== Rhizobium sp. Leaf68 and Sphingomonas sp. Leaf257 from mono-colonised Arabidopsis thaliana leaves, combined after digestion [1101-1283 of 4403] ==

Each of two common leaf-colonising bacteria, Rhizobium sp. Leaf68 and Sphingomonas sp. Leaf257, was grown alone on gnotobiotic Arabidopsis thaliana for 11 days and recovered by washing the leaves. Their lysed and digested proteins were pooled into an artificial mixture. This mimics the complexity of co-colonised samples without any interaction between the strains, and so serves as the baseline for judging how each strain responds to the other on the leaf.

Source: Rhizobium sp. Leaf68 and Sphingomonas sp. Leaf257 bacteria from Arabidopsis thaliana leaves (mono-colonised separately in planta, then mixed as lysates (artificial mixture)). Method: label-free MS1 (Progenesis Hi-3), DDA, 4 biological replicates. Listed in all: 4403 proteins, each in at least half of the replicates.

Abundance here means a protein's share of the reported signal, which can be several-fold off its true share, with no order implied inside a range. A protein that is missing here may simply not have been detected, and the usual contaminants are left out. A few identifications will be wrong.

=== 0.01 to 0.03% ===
Id	Description	Organism
1736231.3.peg.1272	Methionine ABC transporter substrate-binding protein	Rhizobium sp. Leaf68
1736231.3.peg.1345	TPR domain protein	Rhizobium sp. Leaf68
1736231.3.peg.1347	Sarcosine oxidase beta subunit (EC 1.5.3.1)	Rhizobium sp. Leaf68
1736231.3.peg.1556	Outer membrane protein	Rhizobium sp. Leaf68
1736231.3.peg.1755	FIG00450507: hypothetical protein	Rhizobium sp. Leaf68
1736231.3.peg.1790	Msr2723 protein	Rhizobium sp. Leaf68
1736231.3.peg.1841	Hypothetical metal-binding enzyme, YcbL homolog	Rhizobium sp. Leaf68
1736231.3.peg.1899	5-methyltetrahydrofolate--homocysteine methyltransferase (EC 2.1.1.13)	Rhizobium sp. Leaf68
1736231.3.peg.1916	Riorf59 protein	Rhizobium sp. Leaf68
1736231.3.peg.1918	glutamine synthetase family protein	Rhizobium sp. Leaf68
1736231.3.peg.1942	FIG004335: Membrane-bound lytic murein transglycosylase B precursor (EC 3.2.1.-)	Rhizobium sp. Leaf68
1736231.3.peg.1959	UDP-N-acetylmuramoyl-dipeptide--2,6-diaminopimelate ligase (EC 6.3.2.13)	Rhizobium sp. Leaf68
1736231.3.peg.1965	UDP-N-acetylmuramate--L-alanine ligase (EC 6.3.2.8)	Rhizobium sp. Leaf68
1736231.3.peg.1990	Xaa-Pro aminopeptidase (EC 3.4.11.9)	Rhizobium sp. Leaf68
1736231.3.peg.2087	LSU ribosomal protein L16p (L10e)	Rhizobium sp. Leaf68
1736231.3.peg.2120	Serine protease	Rhizobium sp. Leaf68
1736231.3.peg.2121	Replication-associated recombination protein RarA	Rhizobium sp. Leaf68
1736231.3.peg.2171	2-Keto-3-deoxy-D-manno-octulosonate-8-phosphate synthase (EC 2.5.1.55)	Rhizobium sp. Leaf68
1736231.3.peg.2173	Bis(5'-nucleosyl)-tetraphosphatase (asymmetrical) (EC 3.6.1.17)	Rhizobium sp. Leaf68
1736231.3.peg.2195	Ribonuclease E (EC 3.1.26.12)	Rhizobium sp. Leaf68
1736231.3.peg.2335	Ribitol transporter, substrate-binding protein	Rhizobium sp. Leaf68
1736231.3.peg.2386	NADH-UBIQUINONE OXIDOREDUCTASE 18 KD SUBUNIT (EC 1.6.5.3) (EC 1.6.99.3)	Rhizobium sp. Leaf68
1736231.3.peg.2441	Seryl-tRNA synthetase (EC 6.1.1.11)	Rhizobium sp. Leaf68
1736231.3.peg.2444	Twin-arginine translocation protein TatA	Rhizobium sp. Leaf68
1736231.3.peg.2449	Arginyl-tRNA synthetase (EC 6.1.1.19)	Rhizobium sp. Leaf68
1736231.3.peg.2496	Glycine betaine/L-proline transport substrate-binding protein ProX (TC 3.A.1.12.1)	Rhizobium sp. Leaf68
1736231.3.peg.2521	Galactofuranose ABC transporter, substrate-binding protein	Rhizobium sp. Leaf68
1736231.3.peg.2545	ABC transporter, substrate-binding protein (cluster 1, maltose/g3p/polyamine/iron)	Rhizobium sp. Leaf68
1736231.3.peg.2696	Branched-chain alpha-keto acid dehydrogenase, E1 component, beta subunit (EC 1.2.4.4)	Rhizobium sp. Leaf68
1736231.3.peg.2754	hypothetical protein	Rhizobium sp. Leaf68
1736231.3.peg.2755	hypothetical protein	Rhizobium sp. Leaf68
1736231.3.peg.2774	Glucose-6-phosphate 1-dehydrogenase (EC 1.1.1.49)	Rhizobium sp. Leaf68
1736231.3.peg.2775	6-phosphogluconate dehydrogenase, decarboxylating (EC 1.1.1.44)	Rhizobium sp. Leaf68
1736231.3.peg.283	2-keto-3-deoxy-D-arabino-heptulosonate-7-phosphate synthase II (EC 2.5.1.54)	Rhizobium sp. Leaf68
1736231.3.peg.2880	FMNH2-dependent alkanesulfonate monooxygenase (EC 1.14.14.5)	Rhizobium sp. Leaf68
1736231.3.peg.2981	ABC transporter, substrate-binding protein (cluster 2, ribose/xylose/arabinose/galactose)	Rhizobium sp. Leaf68
1736231.3.peg.3113	Glyoxylate reductase (EC 1.1.1.79) @ Glyoxylate reductase (EC 1.1.1.26) @ Hydroxypyruvate reductase (EC 1.1.1.81)	Rhizobium sp. Leaf68
1736231.3.peg.315	Protein translocase subunit YajC	Rhizobium sp. Leaf68
1736231.3.peg.317	Mll5186 protein	Rhizobium sp. Leaf68
1736231.3.peg.318	DksA family protein PA5536 (no Zn-finger)	Rhizobium sp. Leaf68
1736231.3.peg.3262	Putative aminoacrylate peracid reductase RutC @ RidA/YER057c/UK114 superfamily protein	Rhizobium sp. Leaf68
1736231.3.peg.3277	ABC transporter, substrate-binding protein (cluster 1, maltose/g3p/polyamine/iron)	Rhizobium sp. Leaf68
1736231.3.peg.330	Kinesin-like protein	Rhizobium sp. Leaf68
1736231.3.peg.3313	hypothetical protein	Rhizobium sp. Leaf68
1736231.3.peg.3320	Urea carboxylase (EC 6.3.4.6) without Allophanate hydrolase 2 domains	Rhizobium sp. Leaf68
1736231.3.peg.3395	General stress protein	Rhizobium sp. Leaf68
1736231.3.peg.3404	hypothetical protein	Rhizobium sp. Leaf68
1736231.3.peg.3416	Phenylalanyl-tRNA synthetase alpha chain (EC 6.1.1.20)	Rhizobium sp. Leaf68
1736231.3.peg.3462	NADH-ubiquinone oxidoreductase 39 KD subunit (EC 1.6.5.3)	Rhizobium sp. Leaf68
1736231.3.peg.3481	FIG000875: Thioredoxin domain-containing protein EC-YbbN	Rhizobium sp. Leaf68
1736231.3.peg.3619	Translation elongation factor P	Rhizobium sp. Leaf68
1736231.3.peg.3678	ATP synthase epsilon chain (EC 3.6.3.14)	Rhizobium sp. Leaf68
1736231.3.peg.3760	ABC transporter, substrate-binding protein (cluster 3, basic aa/glutamine/opines)	Rhizobium sp. Leaf68
1736231.3.peg.3860	Cyclic beta-1,2-glucan synthase (EC 2.4.1.-)	Rhizobium sp. Leaf68
1736231.3.peg.3920	Tryptophan synthase alpha chain (EC 4.2.1.20)	Rhizobium sp. Leaf68
1736231.3.peg.4098	Argininosuccinate lyase (EC 4.3.2.1)	Rhizobium sp. Leaf68
1736231.3.peg.410	Prolyl-tRNA synthetase (EC 6.1.1.15), bacterial type	Rhizobium sp. Leaf68
1736231.3.peg.413	Ribonuclease J (endonuclease and 5' exonuclease)	Rhizobium sp. Leaf68
1736231.3.peg.4139	hypothetical protein	Rhizobium sp. Leaf68
1736231.3.peg.4210	Quinate/shikimate dehydrogenase	Rhizobium sp. Leaf68
1736231.3.peg.4217	Glucose dehydrogenase, PQQ-dependent (EC 1.1.5.2)	Rhizobium sp. Leaf68
1736231.3.peg.4232	Oxidoreductase	Rhizobium sp. Leaf68
1736231.3.peg.4239	hypothetical protein	Rhizobium sp. Leaf68
1736231.3.peg.4341	ABC transporter, substrate-binding protein (cluster 13, osmolytes)	Rhizobium sp. Leaf68
1736231.3.peg.437	ATP-dependent protease La (EC 3.4.21.53) Type I	Rhizobium sp. Leaf68
1736231.3.peg.4415	hypothetical protein	Rhizobium sp. Leaf68
1736231.3.peg.45	Transcription-repair coupling factor	Rhizobium sp. Leaf68
1736231.3.peg.4545	Phosphate ABC transporter, permease protein PstA (TC 3.A.1.7.1)	Rhizobium sp. Leaf68
1736231.3.peg.455	N-acetyl-gamma-glutamyl-phosphate reductase (EC 1.2.1.38)	Rhizobium sp. Leaf68
1736231.3.peg.4579	hypothetical protein	Rhizobium sp. Leaf68
1736231.3.peg.4647	Pyrimidine-specific ribonucleoside hydrolase RihB (EC 3.2.2.8)	Rhizobium sp. Leaf68
1736231.3.peg.637	Outer membrane protein	Rhizobium sp. Leaf68
1736231.3.peg.727	Peptide-methionine (R)-S-oxide reductase MsrB (EC 1.8.4.12)	Rhizobium sp. Leaf68
1736231.3.peg.753	L-sorbosone dehydrogenase	Rhizobium sp. Leaf68
1736231.3.peg.786	hypothetical protein	Rhizobium sp. Leaf68
1736231.3.peg.803	Mlr6145 protein	Rhizobium sp. Leaf68
1736231.3.peg.830	Quinone oxidoreductase (EC 1.6.5.5)	Rhizobium sp. Leaf68
1736231.3.peg.861	Hydrolase	Rhizobium sp. Leaf68
1736231.3.peg.927	Immunoreactive 14 kDa protein BA14k	Rhizobium sp. Leaf68
1736231.3.peg.962	ATP synthase F0 sector subunit b' (EC 3.6.3.14)	Rhizobium sp. Leaf68
1736231.3.peg.997	hypothetical protein	Rhizobium sp. Leaf68
1736309.3.peg.1005	Glutamate synthase	Sphingomonas sp. Leaf257
1736309.3.peg.1057	hypothetical protein	Sphingomonas sp. Leaf257
1736309.3.peg.1210	hypothetical protein	Sphingomonas sp. Leaf257
1736309.3.peg.122	hypothetical protein	Sphingomonas sp. Leaf257
1736309.3.peg.1269	DNA gyrase subunit A (EC 5.99.1.3)	Sphingomonas sp. Leaf257
1736309.3.peg.1274	Transcriptional regulator, AsnC family	Sphingomonas sp. Leaf257
1736309.3.peg.1305	Guanine deaminase (EC 3.5.4.3)	Sphingomonas sp. Leaf257
1736309.3.peg.133	3-hydroxybutyrate dehydrogenase (EC 1.1.1.30)	Sphingomonas sp. Leaf257
1736309.3.peg.1341	hypothetical protein	Sphingomonas sp. Leaf257
1736309.3.peg.145	Superoxide dismutase	Sphingomonas sp. Leaf257
1736309.3.peg.1484	Chorismate mutase I (EC 5.4.99.5)	Sphingomonas sp. Leaf257
1736309.3.peg.152	Iron-sulfur cluster assembly ATPase protein SufC	Sphingomonas sp. Leaf257
1736309.3.peg.170	TonB-dependent receptor	Sphingomonas sp. Leaf257
1736309.3.peg.1912	Cytochrome c-type biogenesis protein DsbD, protein-disulfide reductase (EC 1.8.1.8)	Sphingomonas sp. Leaf257
1736309.3.peg.1913	Alkaline phosphatase (EC 3.1.3.1)	Sphingomonas sp. Leaf257
1736309.3.peg.1918	5-methyltetrahydrofolate--homocysteine methyltransferase (EC 2.1.1.13), N-terminal domain	Sphingomonas sp. Leaf257
1736309.3.peg.193	GTP-binding protein Obg	Sphingomonas sp. Leaf257
1736309.3.peg.1958	Efflux transport system, outer membrane factor (OMF) lipoprotein	Sphingomonas sp. Leaf257
1736309.3.peg.197	Serine palmitoyltransferase (EC 2.3.1.50)	Sphingomonas sp. Leaf257
1736309.3.peg.1981	putative secreted protein	Sphingomonas sp. Leaf257
1736309.3.peg.2011	Glycyl-tRNA synthetase alpha chain (EC 6.1.1.14)	Sphingomonas sp. Leaf257
1736309.3.peg.2027	Chaperone protein DnaJ	Sphingomonas sp. Leaf257
1736309.3.peg.2029	hypothetical protein	Sphingomonas sp. Leaf257
1736309.3.peg.215	SAM-dependent methyltransferase, BioC-like	Sphingomonas sp. Leaf257
1736309.3.peg.2241	hypothetical protein	Sphingomonas sp. Leaf257
1736309.3.peg.2319	Aminopeptidase CC_2544	Sphingomonas sp. Leaf257
1736309.3.peg.2343	Phosphoenolpyruvate carboxykinase	Sphingomonas sp. Leaf257
1736309.3.peg.2365	hypothetical protein	Sphingomonas sp. Leaf257
1736309.3.peg.2370	Polyphosphate kinase (EC 2.7.4.1)	Sphingomonas sp. Leaf257
1736309.3.peg.2375	Carbonic anhydrase, beta class (EC 4.2.1.1)	Sphingomonas sp. Leaf257
1736309.3.peg.238	Oxidoreductase probably involved in sulfite reduction	Sphingomonas sp. Leaf257
1736309.3.peg.2447	Malto-oligosyltrehalose trehalohydrolase (EC 3.2.1.141)	Sphingomonas sp. Leaf257
1736309.3.peg.2486	hypothetical protein	Sphingomonas sp. Leaf257
1736309.3.peg.2537	hypothetical protein	Sphingomonas sp. Leaf257
1736309.3.peg.2546	TonB-dependent receptor	Sphingomonas sp. Leaf257
1736309.3.peg.2624	TonB-dependent receptor	Sphingomonas sp. Leaf257
1736309.3.peg.2625	hypothetical protein	Sphingomonas sp. Leaf257
1736309.3.peg.2829	hypothetical protein	Sphingomonas sp. Leaf257
1736309.3.peg.2835	Phosphomethylpyrimidine synthase ThiC (EC 4.1.99.17)	Sphingomonas sp. Leaf257
1736309.3.peg.2844	hypothetical protein	Sphingomonas sp. Leaf257
1736309.3.peg.2878	hypothetical protein	Sphingomonas sp. Leaf257
1736309.3.peg.2932	Acetyl-CoA hydrolase (EC 3.1.2.1)	Sphingomonas sp. Leaf257
1736309.3.peg.2955	Efflux ABC transporter, ATP-binding protein	Sphingomonas sp. Leaf257
1736309.3.peg.2982	6,7-dimethyl-8-ribityllumazine synthase (EC 2.5.1.78)	Sphingomonas sp. Leaf257
1736309.3.peg.2990	Single-stranded DNA-binding protein	Sphingomonas sp. Leaf257
1736309.3.peg.3013	Exported protein	Sphingomonas sp. Leaf257
1736309.3.peg.3018	hypothetical protein	Sphingomonas sp. Leaf257
1736309.3.peg.3050	Glycogen synthase, ADP-glucose transglucosylase (EC 2.4.1.21)	Sphingomonas sp. Leaf257
1736309.3.peg.3060	Polyphosphate kinase 2 (EC 2.7.4.1)	Sphingomonas sp. Leaf257
1736309.3.peg.3073	L-sorbosone dehydrogenase	Sphingomonas sp. Leaf257
1736309.3.peg.3079	Phosphate starvation-inducible protein PhoH, predicted ATPase	Sphingomonas sp. Leaf257
1736309.3.peg.3208	Uncharacterized protein YmdF	Sphingomonas sp. Leaf257
1736309.3.peg.3215	2-polyprenyl-3-methyl-6-methoxy-1,4-benzoquinol hydroxylase, coq7 type	Sphingomonas sp. Leaf257
1736309.3.peg.3249	hypothetical protein	Sphingomonas sp. Leaf257
1736309.3.peg.3274	hypothetical protein	Sphingomonas sp. Leaf257
1736309.3.peg.3357	Deoxyribodipyrimidine photolyase (EC 4.1.99.3)	Sphingomonas sp. Leaf257
1736309.3.peg.3366	Sulfate adenylyltransferase subunit 2 (EC 2.7.7.4)	Sphingomonas sp. Leaf257
1736309.3.peg.3450	Murein endolytic transglycosylase MltG	Sphingomonas sp. Leaf257
1736309.3.peg.3530	Seryl-tRNA synthetase (EC 6.1.1.11)	Sphingomonas sp. Leaf257
1736309.3.peg.3619	Glutamate N-acetyltransferase (EC 2.3.1.35) @ N-acetylglutamate synthase (EC 2.3.1.1)	Sphingomonas sp. Leaf257
1736309.3.peg.3646	Dipeptidyl peptidase IV	Sphingomonas sp. Leaf257
1736309.3.peg.3661	Indole-3-glycerol phosphate synthase (EC 4.1.1.48)	Sphingomonas sp. Leaf257
1736309.3.peg.367	Predicted carboxypeptidase	Sphingomonas sp. Leaf257
1736309.3.peg.3695	Translation elongation factor P	Sphingomonas sp. Leaf257
1736309.3.peg.3775	hypothetical protein	Sphingomonas sp. Leaf257
1736309.3.peg.3803	Tol-Pal system protein TolQ	Sphingomonas sp. Leaf257
1736309.3.peg.3821	Holo-[acyl-carrier-protein] synthase (EC 2.7.8.7)	Sphingomonas sp. Leaf257
1736309.3.peg.3861	Putative peptidase	Sphingomonas sp. Leaf257
1736309.3.peg.3908	Chromosome (plasmid) partitioning protein ParB	Sphingomonas sp. Leaf257
1736309.3.peg.3915	Lysyl-tRNA synthetase (class I) (EC 6.1.1.6)	Sphingomonas sp. Leaf257
1736309.3.peg.4010	TonB-dependent receptor	Sphingomonas sp. Leaf257
1736309.3.peg.4029	Oxidoreductase, short-chain dehydrogenase/reductase family	Sphingomonas sp. Leaf257
1736309.3.peg.4058	beta-glucosidase (EC 3.2.1.21)	Sphingomonas sp. Leaf257
1736309.3.peg.4127	3-isopropylmalate dehydratase small subunit (EC 4.2.1.33)	Sphingomonas sp. Leaf257
1736309.3.peg.474	Excinuclease ABC subunit A	Sphingomonas sp. Leaf257
1736309.3.peg.691	hypothetical protein	Sphingomonas sp. Leaf257
1736309.3.peg.693	Cell division-associated, ATP-dependent zinc metalloprotease FtsH	Sphingomonas sp. Leaf257
1736309.3.peg.701	Signal peptide peptidase SppA (protease 4)	Sphingomonas sp. Leaf257
1736309.3.peg.743	hypothetical protein	Sphingomonas sp. Leaf257
1736309.3.peg.763	33 kDa chaperonin HslO	Sphingomonas sp. Leaf257
1736309.3.peg.771	7-cyano-7-deazaguanine synthase (EC 6.3.4.20)	Sphingomonas sp. Leaf257
1736309.3.peg.876	N5-carboxyaminoimidazole ribonucleotide synthase (EC 6.3.4.18)	Sphingomonas sp. Leaf257
1736309.3.peg.921	Lipopolysaccharide ABC transporter, ATP-binding protein LptB	Sphingomonas sp. Leaf257

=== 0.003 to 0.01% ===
Id	Protein	Organism
1736231.3.peg.1363	Glucose-1-phosphate adenylyltransferase (EC 2.7.7.27)	Rhizobium sp. Leaf68
1736231.3.peg.2314	UDP-glucose 4-epimerase (EC 5.1.3.2)	Rhizobium sp. Leaf68
1736231.3.peg.3260	Xylitol dehydrogenase (EC 1.1.1.9)	Rhizobium sp. Leaf68
1736231.3.peg.3480	Uncharacterized protein, similar to the N-terminal domain of Lon protease	Rhizobium sp. Leaf68
1736231.3.peg.3940	Imidazole glycerol phosphate synthase cyclase subunit	Rhizobium sp. Leaf68
1736231.3.peg.4053	Polysaccharide pyruvyl transferase EpsO	Rhizobium sp. Leaf68
1736231.3.peg.4133	ATP-dependent RNA helicase Atu4171	Rhizobium sp. Leaf68
1736231.3.peg.4420	Phosphoribosylformylglycinamidine cyclo-ligase (EC 6.3.3.1)	Rhizobium sp. Leaf68
1736231.3.peg.864	hypothetical protein	Rhizobium sp. Leaf68
1736231.3.peg.95	Flagellar biosynthesis protein FliO / Domain of unknown function RL2641.C	Rhizobium sp. Leaf68
1736309.3.peg.1715	RNA polymerase sigma factor RpoH	Sphingomonas sp. Leaf257
1736309.3.peg.2749	Ferrichrome-iron receptor	Sphingomonas sp. Leaf257
1736309.3.peg.2764	hypothetical protein	Sphingomonas sp. Leaf257
1736309.3.peg.3176	CzcABC family efflux RND transporter, transmembrane protein	Sphingomonas sp. Leaf257
1736309.3.peg.3229	hypothetical protein	Sphingomonas sp. Leaf257
1736309.3.peg.3681	NADH-ubiquinone oxidoreductase chain M (EC 1.6.5.3)	Sphingomonas sp. Leaf257
1736309.3.peg.485	ATP-dependent DNA ligase (EC 6.5.1.1) clustered with Ku protein, LigD	Sphingomonas sp. Leaf257
1736309.3.peg.672	hypothetical protein	Sphingomonas sp. Leaf257
1736309.3.peg.735	GTP-binding and nucleic acid-binding protein YchF	Sphingomonas sp. Leaf257